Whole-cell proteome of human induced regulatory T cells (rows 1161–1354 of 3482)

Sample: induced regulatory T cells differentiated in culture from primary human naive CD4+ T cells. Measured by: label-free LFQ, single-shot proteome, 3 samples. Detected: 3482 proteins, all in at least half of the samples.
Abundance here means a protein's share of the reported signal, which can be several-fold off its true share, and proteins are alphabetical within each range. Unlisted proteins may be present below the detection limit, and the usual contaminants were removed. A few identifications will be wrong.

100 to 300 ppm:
Gene name	Protein
AKR7A2	Aflatoxin B1 aldehyde reductase member 2
BZW1	eIF5-mimic protein 2
C4B/C4A	Complement C4-B
DNAJA2	DnaJ homolog subfamily A member 2
ECI1	Enoyl-CoA delta isomerase 1, mitochondrial
ECPAS	Proteasome adapter and scaffold protein ECM29
HLA-F	HLA class I histocompatibility antigen, alpha chain F
NELFB	Negative elongation factor B
NIBAN1	Protein Niban 1
PDCD6	Programmed cell death protein 6
PDHB	Pyruvate dehydrogenase E1 component subunit beta, mitochondrial
PFDN1	Prefoldin subunit 1
PPP6R1	Serine/threonine-protein phosphatase 6 regulatory subunit 1
RAB6A/RAB6B	Ras-related protein Rab-6A
SAR1A	Small COPII coat GTPase SAR1A
SF3A2	Splicing factor 3A subunit 2
STIM1	Stromal interaction molecule 1
U2SURP	U2 snRNP-associated SURP motif-containing protein
VAV1	Proto-oncogene vav

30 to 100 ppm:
Gene name	Description
AAK1	AP2-associated protein kinase 1
ACOT7	Cytosolic acyl coenzyme A thioester hydrolase
ADK	Adenosine kinase
ADPRS	ADP-ribosylhydrolase ARH3
AGK	Acylglycerol kinase, mitochondrial
AHCYL2	Adenosylhomocysteinase 3
ALDH6A1	Methylmalonate-semialdehyde/malonate-semialdehyde dehydrogenase [acylating], mitochondrial
AP1B1	AP-1 complex subunit beta-1
AP1G1	AP-1 complex subunit gamma-1
AP1M1	AP-1 complex subunit mu-1
AP2M1	AP-2 complex subunit mu
AP3B1	AP-3 complex subunit beta-1
AP3D1	AP-3 complex subunit delta-1
APBB1IP	Amyloid beta A4 precursor protein-binding family B member 1-interacting protein
APEH	Acylamino-acid-releasing enzyme
APOBEC3G	DNA dC->dU-editing enzyme APOBEC-3G
APOL2	Apolipoprotein L2
ARF5	ADP-ribosylation factor 5
ARHGAP15	Rho GTPase-activating protein 15
ARHGEF2	Rho guanine nucleotide exchange factor 2
ATL3	Atlastin-3
ATP2A3	Sarcoplasmic/endoplasmic reticulum calcium ATPase 3
ATP2B4	Plasma membrane calcium-transporting ATPase 4
ATP6V1B2	V-type proton ATPase subunit B, brain isoform
BPNT1	3'(2'),5'-bisphosphate nucleotidase 1
BSG	Basigin
CAMK2D	Calcium/calmodulin-dependent protein kinase type II subunit delta
CAMK4	Calcium/calmodulin-dependent protein kinase type IV
CARMIL2	Capping protein, Arp2/3 and myosin-I linker protein 2
CCAR1	Cell division cycle and apoptosis regulator protein 1
CCDC88B	Coiled-coil domain-containing protein 88B
CD2AP	CD2-associated protein
CDKN2AIP	CDKN2A-interacting protein
CHERP	Calcium homeostasis endoplasmic reticulum protein
CIRBP	Cold-inducible RNA-binding protein
CLTA	Clathrin light chain A
CLTB	Clathrin light chain B
COPB2	Coatomer subunit beta'
COPS2	COP9 signalosome complex subunit 2
COPS3	COP9 signalosome complex subunit 3
COX17	Cytochrome c oxidase copper chaperone
COX7A2	Cytochrome c oxidase subunit 7A2, mitochondrial
CTCF	Transcriptional repressor CTCF
CTSS	Cathepsin S
DDX19B/DDX19A	ATP-dependent RNA helicase DDX19B
DDX42	ATP-dependent RNA helicase DDX42
DDX60	Probable ATP-dependent RNA helicase DDX60
DRG1	Developmentally-regulated GTP-binding protein 1
DSTN	Destrin
DYNC1LI1	Cytoplasmic dynein 1 light intermediate chain 1
EIF2A	Eukaryotic translation initiation factor 2A
EIF3J	Eukaryotic translation initiation factor 3 subunit J
EIF4E	Eukaryotic translation initiation factor 4E
EIF6	Eukaryotic translation initiation factor 6
EML3	Echinoderm microtubule-associated protein-like 3
FDPS	Farnesyl pyrophosphate synthase
FN1	Fibronectin
FUBP3	Far upstream element-binding protein 3
GAR1	H/ACA ribonucleoprotein complex subunit 1
GATAD2A	Transcriptional repressor p66-alpha
GBP4	Guanylate-binding protein 4
GIT2	ARF GTPase-activating protein GIT2
GMIP	GEM-interacting protein
HAGH	Hydroxyacylglutathione hydrolase, mitochondrial
HDDC3	Guanosine-3',5'-bis(diphosphate) 3'-pyrophosphohydrolase MESH1
HEBP2	Heme-binding protein 2
HINT2	Adenosine 5'-monophosphoramidase HINT2
HPCAL1	Hippocalcin-like protein 1
HSD17B4	Peroxisomal multifunctional enzyme type 2
IK	Protein Red
ILK	Scaffold protein ILK
ILKAP	Integrin-linked kinase-associated serine/threonine phosphatase 2C
ISG15	Ubiquitin-like protein ISG15
ITGB1	Integrin beta-1
KCNAB2	Voltage-gated potassium channel subunit beta-2
KLC1	Kinesin light chain 1
KYAT3	Kynurenine--oxoglutarate transaminase 3
LANCL1	Glutathione S-transferase LANCL1
LARP1	La-related protein 1
LETM1	Mitochondrial proton/calcium exchanger protein
LGALS3BP	Galectin-3-binding protein
LRRC59	Leucine-rich repeat-containing protein 59
LSM3	U6 snRNA-associated Sm-like protein LSm3
LSM8	U6 snRNA-associated Sm-like protein LSm8
LYPLA1	Acyl-protein thioesterase 1
M0QYT0	RRM domain-containing protein
MAP2K2	Dual specificity mitogen-activated protein kinase kinase 2
MBD2	Methyl-CpG-binding domain protein 2
MESD	LRP chaperone MESD
METAP2	Methionine aminopeptidase 2
MIPEP	Mitochondrial intermediate peptidase
MRE11	Double-strand break repair protein MRE11
MRTO4	mRNA turnover protein 4 homolog
MTAP	S-methyl-5'-thioadenosine phosphorylase
MTREX	Exosome RNA helicase MTR4
MYO1F	Unconventional myosin-If
NAA10	N-alpha-acetyltransferase 10
NANS	N-acetylneuraminate-9-phosphate synthase
NCBP1	Nuclear cap-binding protein subunit 1
NDUFA10	NADH dehydrogenase [ubiquinone] 1 alpha subcomplex subunit 10, mitochondrial
NDUFA7	NADH dehydrogenase [ubiquinone] 1 alpha subcomplex subunit 7
NDUFA9	NADH dehydrogenase [ubiquinone] 1 alpha subcomplex subunit 9, mitochondrial
NDUFAB1	Acyl carrier protein, mitochondrial
NDUFS3	NADH dehydrogenase [ubiquinone] iron-sulfur protein 3, mitochondrial
NFATC2	Nuclear factor of activated T-cells, cytoplasmic 2
NPC2	NPC intracellular cholesterol transporter 2
NPLOC4	Nuclear protein localization protein 4 homolog
NSF	Vesicle-fusing ATPase
NUP153	Nuclear pore complex protein Nup153
NUP205	Nuclear pore complex protein Nup205
NUP214	Nuclear pore complex protein Nup214
NUP98	Nuclear pore complex protein Nup98-Nup96
OCIAD1	OCIA domain-containing protein 1
PACSIN2	Protein kinase C and casein kinase substrate in neurons protein 2
PAFAH1B3	Platelet-activating factor acetylhydrolase IB subunit alpha1
PAXX	Protein PAXX
PDAP1	28 kDa heat- and acid-stable phosphoprotein
PDHA1	Pyruvate dehydrogenase E1 component subunit alpha, somatic form, mitochondrial
PDXK	Pyridoxal kinase
PFDN5	Prefoldin subunit 5
PIK3R1	Phosphatidylinositol 3-kinase regulatory subunit alpha
PMVK	Phosphomevalonate kinase
PPIL1	Peptidyl-prolyl cis-trans isomerase-like 1
PPIL3	Peptidyl-prolyl cis-trans isomerase-like 3
PRDX4	Peroxiredoxin-4
PRKACA	cAMP-dependent protein kinase catalytic subunit alpha
PRPF4	U4/U6 small nuclear ribonucleoprotein Prp4
PSMD14	26S proteasome non-ATPase regulatory subunit 14
PSME3	Proteasome activator complex subunit 3
PTPN1	Tyrosine-protein phosphatase non-receptor type 1
RAB8A	Ras-related protein Rab-8A
RAB8B	Ras-related protein Rab-8B
RAC1/RAC3	Ras-related C3 botulinum toxin substrate 1
RALA	Ras-related protein Ral-A
RAP1A	Ras-related protein Rap-1A
RBM12	RNA-binding protein 12
RNPS1	RNA-binding protein with serine-rich domain 1
RO60	RNA-binding protein RO60
RPL38	Large ribosomal subunit protein eL38
RRBP1	Ribosome-binding protein 1
SATB1	DNA-binding protein SATB1
SCAMP2	Secretory carrier-associated membrane protein 2
SEC61B	Protein transport protein Sec61 subunit beta
SERPINA3	Alpha-1-antichymotrypsin
SFXN3	Sideroflexin-3
SH3GLB2	Endophilin-B2
SKIC8	Superkiller complex protein 8
SLC25A12	Electrogenic aspartate/glutamate antiporter SLC25A12, mitochondrial
SLTM	SAFB-like transcription modulator
SNAP23	Synaptosomal-associated protein 23
SON	Protein SON
SPCS1	Signal peptidase complex subunit 1
SPCS3	Signal peptidase complex subunit 3
SRM	Spermidine synthase
SRPK1	SRSF protein kinase 1
SSR1	Translocon-associated protein subunit alpha
SUPT5H	Transcription elongation factor SPT5
SYNE3	Nesprin-3
TBCB	Tubulin-folding cofactor B
TECR	Very-long-chain enoyl-CoA reductase
TMED10	Transmembrane emp24 domain-containing protein 10
TOP2B	DNA topoisomerase 2-beta
TRADD	Tumor necrosis factor receptor type 1-associated DEATH domain protein
TRIM21	E3 ubiquitin-protein ligase TRIM21
TRIM25	E3 ubiquitin/ISG15 ligase TRIM25
TRMT112	Multifunctional methyltransferase subunit TRM112-like protein
TSNAX	Translin-associated protein X
TXNDC17	Thioredoxin domain-containing protein 17
TXNDC5	Thioredoxin domain-containing protein 5
UBA7	Ubiquitin-like modifier-activating enzyme 7
UBQLN1	Ubiquilin-1
UFC1	Ubiquitin-fold modifier-conjugating enzyme 1
UQCRFS1/UQCRFS1P1	Cytochrome b-c1 complex subunit Rieske, mitochondrial
USP24	Ubiquitin carboxyl-terminal hydrolase 24
ZRANB2	Zinc finger Ran-binding domain-containing protein 2